== Bacillus subtilis odhA – 2-oxoglutarate dehydrogenase E1 component ==

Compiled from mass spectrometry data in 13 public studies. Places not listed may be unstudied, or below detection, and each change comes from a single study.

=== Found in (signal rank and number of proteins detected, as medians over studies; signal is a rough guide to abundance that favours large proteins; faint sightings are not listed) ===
pellicle biofilm	#36 of 2500 (1 study)
cultured cells	#160 of 1700 (7 studies, 23 to 250)
spores	#260 of 1500 (2 studies, 120 to 400)
spores and germinating cells	#320 of 1500 (1 study)

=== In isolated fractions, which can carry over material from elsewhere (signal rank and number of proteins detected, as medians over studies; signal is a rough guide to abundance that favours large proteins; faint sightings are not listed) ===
cultured cells, cytosol	#100 of 930 (2 studies, 40 to 160)
cultured cells, soluble fraction	#180 of 1700 (1 study)

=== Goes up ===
3% ethanol (60 min) vs untreated [Bacillus subtilis PY79 wild-type cells]: 3.6-fold (n=3)
3% ethanol (60 min) vs untreated, in stressosome deletion strain [Bacillus subtilis PY79 cells with clean deletion of rsbRA-rsbS and all other stressosome components]: 3.6-fold (n=3)
3% ethanol (60 min) vs untreated, in rsbRA/rsbS stop-codon strain [Bacillus subtilis PY79 cells with stop codons in rsbRA and rsbS and deletion of other stressosome components]: 2.4-fold (n=3)
30 min at 54 °C vs before heat shock, wild type [Bacillus subtilis cultures grown in LB medium at 37 °C]: 2.6-fold (n=3)
60 min at 54 °C vs before heat shock, wild type [Bacillus subtilis cultures grown in LB medium at 37 °C]: 5.4-fold (n=3)
30 min at 54 °C vs before heat shock, ymcA deletion [Bacillus subtilis cultures grown in LB medium at 37 °C]: 1.9-fold (n=3)
60 min at 54 °C vs before heat shock, ymcA deletion [Bacillus subtilis cultures grown in LB medium at 37 °C]: 3.8-fold (n=3)
transition phase vs late exponential phase, ymcA deletion [Bacillus subtilis 168 cells grown in LB]: 2.5-fold (n=4)
transition phase vs late exponential phase, (p)ppGpp0 mutant [Bacillus subtilis 168 cells grown in LB]: 1.5-fold (n=4)
transition phase vs late exponential phase, (p)ppGpp0 ymcA double mutant [Bacillus subtilis 168 cells grown in LB]: 2.9-fold (n=4)

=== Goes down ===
rosA deletion vs wild type [Bacillus subtilis cells grown in LB to mid-exponential phase]: 1.7-fold (n=3)
ymcA deletion vs wild type, 60 min after shift to 54 °C [Bacillus subtilis cultures grown in LB medium at 37 °C]: 2-fold (n=3)
ymcA deletion vs wild type, late exponential phase [Bacillus subtilis 168 cells grown in LB]: 2-fold (n=4)
ymcA deletion vs (p)ppGpp0 parent, late exponential phase [Bacillus subtilis 168 cells grown in LB]: 3.2-fold (n=4)